**Lipid droplet assembly factor 1 (LDAF1), Homo sapiens**

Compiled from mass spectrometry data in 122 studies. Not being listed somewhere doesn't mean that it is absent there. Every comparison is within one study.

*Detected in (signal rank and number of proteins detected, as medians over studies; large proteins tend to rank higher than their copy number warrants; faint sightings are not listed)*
myocardium | rank 1400 of 6000 (1 study)
skin organoid epidermis | rank 1700 of 7100 (1 study)
patient-derived tumoroids | rank 1800 of 6600 (1 study)
HMy2.C1R cells | rank 2000 of 7700 (1 study)
interventricular septum | rank 1900 of 5400 (1 study)
skeletal muscle | rank 1500 of 2900 (4 studies, 890 to 2200)
heart | rank 1900 of 4300 (2 studies, 1700 to 2100)
left ventricle | rank 2200 of 5000 (5 studies, 1300 to 2800)
valve interstitial cells | rank 2700 of 7600 (1 study)
proximal tubular epithelial cells | rank 2600 of 6400 (1 study)
T47D cells | rank 2400 of 5200 (4 studies, 1400 to 3100)
heart left ventricle | rank 2900 of 6800 (2 studies, 2200 to 3600)
organotypic epidermis | rank 2900 of 6700 (1 study)
H441 cells | rank 3200 of 7700 (2 studies, 3100 to 3300)
MDA-MB-415 cells | rank 2300 of 4000 (1 study)
soleus muscle | rank 2200 of 3600 (1 study)
Hs 578T cells | rank 3000 of 5800 (1 study)
MDA-MB-468 cells | rank 3200 of 6200 (2 studies, 2900 to 3600)
U-87 MG cells | rank 3600 of 7400 (1 study)
kidney endothelial cells | rank 3800 of 8500 (1 study)
testis | rank 3300 of 5700 (1 study)
lung endothelial cells | rank 4100 of 8500 (1 study)
bone marrow mesenchymal stromal cells | rank 3500 of 5800 (1 study)
MDA-MB-231 cells | rank 3700 of 6600 (7 studies, 2200 to 5700)
iPSC-derived neurons | rank 3900 of 7500 (2 studies, 2700 to 5200)
BT-474 cells | rank 4000 of 7700 (2 studies, 2800 to 5300)
HUVEC | rank 4300 of 8900 (2 studies, 4200 to 4500)
N/TERT-1 keratinocytes | rank 3800 of 6900 (1 study)
MV4-11 cells | rank 3900 of 7000 (2 studies, 3300 to 4600)
Calu-3 cells | rank 4100 of 7400 (2 studies, 3900 to 4300)
cardiac endothelial cells | rank 4400 of 8400 (1 study)
RKO cells | rank 4200 of 7300 (1 study)
SUM159PT cells | rank 4200 of 7200 (1 study)
synovial fibroblasts | rank 3800 of 6000 (1 study)
blood outgrowth endothelial cells | rank 4500 of 8300 (1 study)
bronchial epithelial cells (Homo sapiens with Severe acute respiratory syndrome-related coronavirus) | rank 3600 of 5400 (1 study)
HT-29 cells | rank 4800 of 9100 (3 studies, 4700 to 4900)
SK-BR-3 cells | rank 3800 of 5600 (1 study)
MEG-01 cells | rank 4400 of 7400 (1 study)
brain endothelial cells | rank 4700 of 8500 (1 study)
astrocytes (Homo sapiens with Severe acute respiratory syndrome coronavirus 2) | rank 3900 of 5600 (1 study)
MCF-7 cells | rank 4600 of 7900 (8 studies, middle half 4000 to 5100)
PANC-1 cells | rank 4500 of 7500 (2 studies, 4000 to 5000)
metastatic pancreatic ductal adenocarcinoma tumor | rank 4400 of 7000 (1 study)
K562 cells | rank 4600 of 7700 (3 studies, 2500 to 4900)
Calu-3 cells (Homo sapiens with Severe acute respiratory syndrome coronavirus 2) | rank 4600 of 7500 (2 studies, 4400 to 4700)
iPSC-derived cardiomyocytes | rank 5600 of 11000 (1 study)
colon organoids | rank 4600 of 7500 (1 study)
induced pluripotent stem cells | rank 4600 of 7200 (1 study)
urothelial cells (Homo sapiens with BK polyomavirus) | rank 4700 of 7500 (1 study)
prostate cancer organoids | rank 4600 of 7100 (1 study)
microglia | rank 4700 of 7200 (1 study)
cholangiocytes | rank 4800 of 7500 (1 study)
urothelial cells | rank 4800 of 7500 (1 study)
placenta barrier model | rank 4700 of 7200 (1 study)
liver endothelial cells | rank 5100 of 8400 (1 study)
embryonic stem cells | rank 5400 of 9300 (2 studies, 5000 to 5800)
embryoid bodies | rank 5300 of 9000 (1 study)
A375 cells | rank 5300 of 9000 (1 study)
iPSC-derived macrophages | rank 5400 of 9100 (1 study)
AsPC-1 cells | rank 4700 of 6700 (1 study)
TIG-3 cells | rank 4700 of 6700 (1 study)
liver metastasis | rank 4800 of 7000 (1 study)
foreskin fibroblasts | rank 4900 of 7200 (1 study)
HCT116 cells | rank 5300 of 8300 (3 studies, 3900 to 5300)
endothelial colony forming cells | rank 5300 of 8300 (1 study)
HaCaT cells | rank 5600 of 9000 (2 studies, 4800 to 6500)
A549 cells | rank 5600 of 8700 (4 studies, 5500 to 6100)
aortic endothelial cells | rank 5600 of 8600 (1 study)
BT-20 cells | rank 5500 of 8100 (1 study)
A549 cells (Homo sapiens with Influenza A virus) | rank 6000 of 8800 (2 studies, 5900 to 6000)
SW1463 cells | rank 6000 of 8600 (1 study)
head and neck squamous cell carcinoma tumor | rank 6400 of 9200 (1 study)
HEK293 cells | rank 7300 of 11000 (1 study)

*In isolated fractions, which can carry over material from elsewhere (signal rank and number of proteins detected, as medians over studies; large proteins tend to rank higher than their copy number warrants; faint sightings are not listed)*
THP-1 macrophages, lipid droplets | rank 120 of 1600 (1 study)
SUM159PT cells, lipid droplets | rank 110 of 620 (1 study)

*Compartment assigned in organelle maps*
nuclear outer membrane-endoplasmic reticulum membrane network | HEK293 cells
endoplasmic reticulum | HEK293 cells

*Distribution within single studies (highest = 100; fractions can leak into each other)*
thyroid cancer cells 100, kidney cancer cell lines 83, breast cancer cell lines 80, stomach cancer cell lines 75, down to soft tissue cancer cell lines 22
HCC1187 cells 100, HCC70 cells 66, LCC2 cells 61, MCF7 cells 58, down to HCC1937 cells 32
T47D cells 100, SUM149PT cells 78, HCC1419 cells 71, BT-20 cells 64, down to CAL-51 cells 25
CAL-33 cells 100, SK-N-AS cells 55, Jurkat cells 36, HEK293T cells 17
fractions of MDA-MB-231 cells: blebbisomes 100, motile vesicles 99, large extracellular vesicles 28, small extracellular vesicles 21

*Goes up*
ITM2B knockdown vs control, in migrasomes purified from human 786-O renal carcinoma cells: 1.6× (n=3)
cortical organoids (IDMA medium) vs undifferentiated iPSCs, in 10-week cortical organoids differentiated from human induced pluripotent stem cells vs human induced pluripotent stem cells (UCLiOO017-A-1 line): quantified only in IDMA organoid (n=3)
FBL knockdown vs scrambled control, 48 h, in cultured human cells: 1.4× (n=3)
FBL knockdown vs scrambled control, 96 h, in cultured human cells: 1.3× (n=3)
WEHI-092 (10 µM, 6 h) vs DMSO, in human DLD-1 colorectal cancer cells: 1.5× (n=5)
WEHI-092 (6 h) vs DMSO, in human DLD-1 colorectal adenocarcinoma cells: 1.5× (n=5)
auxin-induced UPF1 depletion (18 h) vs DMSO, in human HCT116 cells with auxin-inducible degron-tagged UPF1: 1.7× (n=5)
auxin-induced UPF1 depletion (24 h) vs DMSO, in human HCT116 cells with auxin-inducible degron-tagged UPF1: 1.9× (n=4)
chronic heat stress 39 °C for 4 days vs 37 °C, Hsp90β knockout, in human HEK293T cells: 1.6× (n=3)
Torin2 (24 h) vs DMSO, in human HMC3 microglial cells: 3× (n=3)
RSL3 vs vehicle (DMSO), in human HT-1080 fibrosarcoma cells: 1.6× (n=3)
PHD2 and GSTP1 double knockout vs control, in human HT29 colorectal cancer cells: 2.2× (n=3)
replicative senescent vs proliferative, in NP-40-insoluble fraction of human IMR90 lung fibroblasts: 1.5× (n=4)
replicative senescent vs proliferative, in NP-40-soluble fraction of human IMR90 lung fibroblasts: 1.5× (n=4)
replicative senescent vs proliferative, both ATP-supplemented, in NP-40-soluble fraction of human IMR90 lung fibroblasts: 1.8× (n=4)
DMAG-17 (3 days) vs untreated, in proliferative early-passage human IMR90 lung fibroblasts: 1.6× (n=3)
serum starvation (0.01% FBS, 1 day) vs complete medium, in proliferative early-passage human IMR90 lung fibroblasts: 1.9× (n=3)
hydrogen peroxide (2 h, lysed 24 h later) vs untreated, in proliferative early-passage human IMR90 lung fibroblasts: 1.7× (n=3)
Ngn2-induced neurons (18 days) vs hiPSCs, in human hiPSC-derived Ngn2-induced neurons vs human hiPSCs: 2.6× (n=2)
day 10 vs day 0 of neuronal differentiation, in H9 human embryonic stem cells differentiating into induced neurons by NGN2 induction: 1.6× (n=2)
ATG12 knockout vs wild type, in human H9 embryonic stem cell-derived induced neurons at day 20 of differentiation: 2× (n=4)
penta ER-phagy receptor knockout vs wild type, in human H9 embryonic stem cell-derived induced neurons at day 20 of differentiation: 1.4× (n=4)
day 17 of differentiation vs day 0, in human induced pluripotent stem cells differentiated into keratinocytes in culture: 3.7× (n=5)
lung tumor vs normal tumor-adjacent tissue, in lung tissue of non-small cell lung cancer patients: 1.6× (n=25)
A-83-01 vs no inhibitor, both with TGFb, in human LX2 hepatic stellate cells: 1.5× (n=3)
palbociclib (7 days) vs DMSO, in serum-containing medium, in human MDA-MB-231 breast cancer cells: 2.5× (n=2)
palbociclib (7 days) vs DMSO, serum-free medium for the last 24 h, in human MDA-MB-231 breast cancer cells: 2× (n=3)
RMC-7977 (168 h) vs DMSO, in human PANC-1 pancreatic cancer cells: 2.7× (n=3)
10 µM TBBPA vs DMSO (8 days), in in vitro differentiated human SGBS adipocytes: 2.1× (n=4)
differentiation for 10 days vs undifferentiated, wild type, in human SH-SY5Y neuroblastoma cells: 1.7× (n=3)
etoposide-resistant WERI-ETOR vs parental WERI-RB1, in human WERI-RB1 retinoblastoma cells: 1.7× (n=5)
aging vs control, in human WI-38 fibroblast cells: 2.6×

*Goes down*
MARCHF6 knockout vs non-targeting control, in human HEK293T cells: 1.3× (n=3)
day 1 vs day 0 of neuronal differentiation, in H9 human embryonic stem cells differentiating into induced neurons by NGN2 induction: 1.6× (n=2)
day 2 vs day 0 of neuronal differentiation, in H9 human embryonic stem cells differentiating into induced neurons by NGN2 induction: 1.8× (n=2)
day 4 vs day 0 of neuronal differentiation, in H9 human embryonic stem cells differentiating into induced neurons by NGN2 induction: 1.7× (n=2)
passage 0 vs day 17 of differentiation, in human induced pluripotent stem cells differentiated into keratinocytes in culture: 2.2× (n=5)
ALKAL2 with lorlatinib vs ALKAL2 alone, 24 h, in human NB1 neuroblastoma cells: 1.4× (n=2)
compound T (48 h) vs DMSO, in human NCI-H660 cells: 2.2× (n=3)
HFrEF without right ventricular dysfunction vs non-failing donor hearts, in right ventricular myocardium of human hearts: quantified only in Control (n=10)
HFrEF with right ventricular dysfunction vs non-failing donor hearts, in right ventricular myocardium of human hearts: quantified only in Control (n=10)
rosiglitazone vs DMSO (8 days), in in vitro differentiated human SGBS adipocytes: 1.9× (n=3)
10 µM TBBPS vs DMSO (8 days), in in vitro differentiated human SGBS adipocytes: 1.9× (n=4)

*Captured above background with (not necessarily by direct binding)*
HA-SARS-CoV ORF6 pull-down vs control pull-down, in anti-HA pull-downs from human A549 cells expressing HA-tagged viral proteins: quantified only in SARS ORF6 (n=4)
lysosomal APEX2 (LAMP1) vs cytosolic APEX2 (NES), in streptavidin pull-downs of APEX2-biotinylated proteins from human HEK293T cells: 18× (n=3)
VPS72 antibody IP vs GFP antibody IP, in native mononucleosome chromatin immunoprecipitates from human HEK293T cells: quantified only in VPS72 IP (n=2)
Flag-UBL3 pull-down vs Flag-UBL3 C113/114A mutant pull-down, in anti-FLAG pull-downs from human MDA-MB-231 cells: quantified only in Flag-UBL3 (n=3)
HILPDA-TurboID pull-down vs NES-TurboID pull-down, in streptavidin pull-downs from human RCC4 clear cell renal carcinoma cells expressing TurboID fusions: quantified only in HILPDA bait (n=2)

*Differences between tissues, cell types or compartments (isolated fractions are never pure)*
MoVes vs small EVs, in extracellular vesicles from human MDA-MB-231 breast cancer cells: 4.7× higher (n=3)
nucleus vs whole cell input, in human neural stem cells: 2.2× lower (n=4)

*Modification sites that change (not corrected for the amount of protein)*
K3 ubiquitylation (GlyGly on lysine) (Q96B96): atrial fibrillation vs sinus rhythm, in left atrial appendage tissue of patients undergoing cardiac valve surgery: 1.5× higher (n=3)